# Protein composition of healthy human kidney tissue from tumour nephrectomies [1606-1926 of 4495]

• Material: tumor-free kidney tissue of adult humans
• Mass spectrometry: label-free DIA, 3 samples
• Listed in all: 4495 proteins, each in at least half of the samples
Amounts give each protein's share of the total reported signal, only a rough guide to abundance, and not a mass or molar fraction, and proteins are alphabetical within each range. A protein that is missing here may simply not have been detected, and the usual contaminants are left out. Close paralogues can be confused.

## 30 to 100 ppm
ABCB8 [Q9NUT2]; ABHD6 [Q9BV23]; ABLIM1 [O14639]; ACE2 [Q9BYF1]; ACSM2A [Q08AH3]; ACTBL2 [Q562R1]; ACTL6A [O96019]; ACTR1B [P42025]; ADD1 [P35611]; AGPAT3 [Q9NRZ7].
AGT [P01019]; AHCYL2 [Q96HN2]; AIF1L [Q9BQI0]; ALDH1A2 [O94788]; ALG1 [Q9BT22]; ALG2 [Q9H553]; AMBP [P02760]; AMT [P48728]; ANXA13 [P27216]; AP1S1 [P61966].
AP3D1 [O14617]; AQR [O60306]; ARFGAP3 [Q9NP61]; ARHGAP35 [Q9NRY4]; ARHGEF7 [Q14155]; ARL8B [Q9NVJ2]; ARMT1 [Q9H993]; ARSF [P54793]; ASMTL [O95671]; ASRGL1 [Q7L266].
ATP2B1 [P20020]; BAG3 [O95817]; BCAT2 [O15382]; BCKDK [O14874]; C8B [P07358]; CAB39 [Q9Y376]; CACNA2D1 [P54289]; CADM4 [Q8NFZ8]; CAP2 [P40123]; CARS2 [Q9HA77].
CCAR1 [Q8IX12]; CCDC25 [Q86WR0]; CCDC51 [Q96ER9]; CCDC6 [Q16204]; CD14 [P08571]; CELF1 [Q92879]; CFD [P00746]; CFL2 [Q9Y281]; CHID1 [Q9BWS9]; CIAPIN1 [Q6FI81].
CLMN [Q96JQ2]; CLPB [Q9H078]; CLUH [O75153]; COMT [P21964]; COPS2 [P61201]; COPS3 [Q9UNS2]; COPS6 [Q7L5N1]; COX7A2L [O14548]; CPSF7 [Q8N684]; CRK [P46108].
CTBP1 [Q13363]; DAP3 [P51398]; DDX6 [P26196]; DES [P17661]; DIAPH1 [O60610]; DKC1 [O60832]; DMTN [Q08495]; DNAJA2 [O60884]; DNAJC3 [Q13217]; DNM3 [Q9UQ16].
DSP [P15924]; DYNC1LI2 [O43237]; EEF1E1 [O43324]; EFEMP1 [Q12805]; EFTUD2 [Q15029]; EIF3H [O15372]; EIF4E [P06730]; EIF5B [O60841]; EMC7 [Q9NPA0]; ENPP1 [P22413].
ERI3 [O43414]; FAM120A [Q9NZB2]; FASN [P49327]; FDPS [P14324]; FHIT [P49789]; FKBP5 [Q13451]; FKBP9 [O95302]; FOXRED1 [Q96CU9]; FREM2 [Q5SZK8]; FUCA1 [P04066].
G3BP1 [Q13283]; G3BP2 [Q9UN86]; GAL3ST1 [Q99999]; GBP1 [P32455]; GCLC [P48506]; GCN1 [Q92616]; GHDC [Q8N2G8]; GIMAP1 [Q8WWP7]; GIT2 [Q14161]; GLG1 [Q92896].
GLYR1 [Q49A26]; GNA11 [P29992]; GORASP2 [Q9H8Y8]; GPAT4 [Q86UL3]; GPT [P24298]; GSTM2 [P28161]; GUK1 [Q16774]; HACD3 [Q9P035]; HCFC1 [P51610]; HCLS1 [P14317].
HEBP2 [Q9Y5Z4]; HGS [O14964]; HIP1R [O75146]; HMGN5 [P82970]; HMOX1 [P09601]; HNRNPH3 [P31942]; HSPA2 [P54652]; HSPA4L [O95757]; HSPB6 [O14558]; HSPH1 [Q92598].
HTRA2 [O43464]; IDH3B [O43837]; IFI30 [P13284]; IGF2R [P11717]; IGFBP7 [Q16270]; IGHA1 [P01876]; ILVBL [A1L0T0]; IMPA1 [P29218]; INHBE [P58166]; INSR [P06213].
ITIH5 [Q86UX2]; ITPA [Q9BY32]; KIF13B [Q9NQT8]; KIF5B [P33176]; KLC4 [Q9NSK0]; LANCL1 [O43813]; LARP1 [Q6PKG0]; LBR [Q14739]; LEMD2 [Q8NC56]; LGMN [Q99538].
LMAN2L [Q9H0V9]; LMCD1 [Q9NZU5]; LMOD1 [P29536]; LRATD2 [Q96KN1]; LRP1 [Q07954]; LRRC59 [Q96AG4]; LSM6 [P62312]; LSM8 [O95777]; LUC7L2 [Q9Y383]; MACF1 [Q9UPN3].
MATN2 [O00339]; MAVS [Q7Z434]; MBL2 [P11226]; METAP1 [P53582]; MIPEP [Q99797]; MMAA [Q8IVH4]; MMUT [P22033]; MOGS [Q13724]; MOXD1 [Q6UVY6]; MPRIP [Q6WCQ1].
MRPL37 [Q9BZE1]; MRPL39 [Q9NYK5]; MRPL47 [Q9HD33]; MRPL58 [Q14197]; MRPL9 [Q9BYD2]; MRPS18B [Q9Y676]; MRPS22 [P82650]; MRPS28 [Q9Y2Q9]; MRPS9 [P82933]; MYO7B [Q6PIF6].
MYOF [Q9NZM1]; NAPG [Q99747]; NARS2 [Q96I59]; NASP [P49321]; NCLN [Q969V3]; NCSTN [Q92542]; NDUFB7 [P17568]; NHLRC2 [Q8NBF2]; NIBAN2 [Q96TA1]; NMT1 [P30419].
NUCB1 [Q02818]; NUDT16 [Q96DE0]; NUP107 [P57740]; NUP155 [O75694]; OLFM4 [Q6UX06]; OLFML1 [Q6UWY5]; OPLAH [O14841]; PALM [O75781]; PALM3 [A6NDB9]; PALS2 [Q9NZW5].
PARP4 [Q9UKK3]; PCNP [Q8WW12]; PCYT1A [P49585]; PDIA5 [Q14554]; PDK2 [Q15119]; PEA15 [Q15121]; PFAS [O15067]; PFKFB2 [O60825]; PGAM5 [Q96HS1]; PGM3 [O95394].
PGPEP1 [Q9NXJ5]; PITRM1 [Q5JRX3]; PKP4 [Q99569]; PLCG2 [P16885]; PLD3 [Q8IV08]; PLPP3 [O14495]; PLXNB2 [O15031]; PMM2 [O15305]; PPM1F [P49593]; PPOX [P50336].
PPP2R2A [P63151]; PRKACA [P17612]; PRODH [O43272]; PRPF8 [Q6P2Q9]; PSMB10 [P40306]; PSMB8 [P28062]; PSMD14 [O00487]; PSMD9 [O00233]; PSPH [P78330]; PTBP3 [O95758].
PTCD3 [Q96EY7]; PTPN11 [Q06124]; PTPN23 [Q9H3S7]; PTRHD1 [Q6GMV3]; RAB4A [P20338]; RAB8B [Q92930]; RAD50 [Q92878]; RAI14 [Q9P0K7]; RAP2B [P61225]; RBM47 [A0AV96].
RCC1 [P18754]; RCC2 [Q9P258]; RDH14 [Q9HBH5]; RECQL [P46063]; RPL26 [P61254]; RRAS2 [P62070]; RSL1D1 [O76021]; S100A9 [P06702]; SCO2 [O43819]; SDR39U1 [Q9NRG7].
SEC23B [Q15437]; SEPSECS [Q9HD40]; SEPTIN8 [Q92599]; SF3B1 [O75533]; SFXN5 [Q8TD22]; SH3GLB1 [Q9Y371]; SHFL [Q9NUL5]; SKP1 [P63208]; SLC12A7 [Q9Y666]; SLC13A2 [Q13183].
SLC47A1 [Q96FL8]; SLC4A1 [P02730]; SLC5A12 [Q1EHB4]; SLC5A2 [P31639]; SLC6A19 [Q695T7]; SLK [Q9H2G2]; SMC1A [Q14683]; SMPDL3A [Q92484]; SNRPA [P09012]; SNRPA1 [P09661].
SNRPB2 [P08579]; SNX4 [O95219]; SON [P18583]; SPAG9 [O60271]; SRM [P19623]; SRP72 [O76094]; SRPRB [Q9Y5M8]; SRSF4 [Q08170]; STAT3 [P40763]; STK24 [Q9Y6E0].
STRAP [Q9Y3F4]; STXBP3 [O00186]; SYNE2 [Q8WXH0]; SYNJ2BP [P57105]; TAF15 [Q92804]; TAPBP [O15533]; TARDBP [Q13148]; TBCA [O75347]; TBRG4 [Q969Z0]; TES [Q9UGI8].
THRAP3 [Q9Y2W1]; THYN1 [Q9P016]; TLN2 [Q9Y4G6]; TM9SF3 [Q9HD45]; TM9SF4 [Q92544]; TMEM176B [Q3YBM2]; TMEM205 [Q6UW68]; TMEM70 [Q9BUB7]; TMLHE [Q9NVH6]; TNPO1 [Q92973].
TNS3 [Q68CZ2]; TOM1 [O60784]; TOMM40 [O96008]; TOP1 [P11387]; TOR1AIP1 [Q5JTV8]; TP53RK [Q96S44]; TPPP3 [Q9BW30]; TRA2B [P62995]; TRAM1 [Q15629]; TRAPPC5 [Q8IUR0].
TRIM25 [Q14258]; TRMT10C [Q7L0Y3]; TTLL12 [Q14166]; TWF2 [Q6IBS0]; TXNRD2 [Q9NNW7]; UBA6 [A0AVT1]; UBE2N [P61088]; UBR4 [Q5T4S7]; UNC45A [Q9H3U1]; UQCRB [P14927].
VAC14 [Q08AM6]; VPS25 [Q9BRG1]; VPS36 [Q86VN1]; VWA5A [O00534]; WASF2 [Q9Y6W5]; WASHC5 [Q12768]; WDR77 [Q9BQA1]; XRN2 [Q9H0D6]; XYLB [O75191]; YARS1 [P54577].
ZRANB2 [O95218].